**Oryza sativa OsJ_19812 (Single-stranded DNA binding protein Ssb-like OB fold domain-containing protein)**

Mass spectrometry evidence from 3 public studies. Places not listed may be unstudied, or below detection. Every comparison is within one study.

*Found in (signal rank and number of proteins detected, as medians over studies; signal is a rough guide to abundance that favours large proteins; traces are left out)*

- cultured cells; no. 770 of 1900 (1 study)
- seed; no. 1400 of 6000 (1 study)
- leaf; no. 2000 of 7700 (2 studies, 1900 to 2000)

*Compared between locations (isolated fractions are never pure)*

- seed vs leaf — Oryza sativa — 1.6x higher (n=3)